# Zea mays LOC103627107 (Aminopeptidase)

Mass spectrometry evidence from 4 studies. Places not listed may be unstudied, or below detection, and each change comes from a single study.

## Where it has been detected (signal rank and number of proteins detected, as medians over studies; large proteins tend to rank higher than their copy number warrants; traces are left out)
- root — no. 190 of 3100 (2 studies, 180 to 200)
- leaf — no. 530 of 1500 (2 studies, 490 to 560)
- root (Zea mays with Herbaspirillum seropedicae) — no. 500 of 1000 (1 study)